== Trypanosoma cruzi TCDM_00629 (Pumilio) [V5DSY9] ==

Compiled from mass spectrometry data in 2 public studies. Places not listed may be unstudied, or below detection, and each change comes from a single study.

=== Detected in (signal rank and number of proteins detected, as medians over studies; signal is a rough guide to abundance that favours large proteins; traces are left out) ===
- cultured cells	rank 1700 of 3400 (2 studies, 1400 to 2000)

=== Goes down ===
- Trypanosoma cruzi Sylvio X10 metacyclic trypomastigotes purified from culture vs Trypanosoma cruzi Sylvio X10 epimastigotes from axenic culture; metacyclic trypomastigotes vs epimastigotes: 4.9× (n=4)
- Trypanosoma cruzi Sylvio X10 amastigotes purified from infected H9-C2 cardiomyocyte cultures vs Trypanosoma cruzi Sylvio X10 epimastigotes from axenic culture; amastigotes vs epimastigotes: 4.1× (n=4)
- Trypanosoma cruzi Sylvio X10 cell culture-derived trypomastigotes from infected H9-C2 cardiomyocyte cultures vs Trypanosoma cruzi Sylvio X10 epimastigotes from axenic culture; cell-derived trypomastigotes vs epimastigotes: 2.1× (n=4)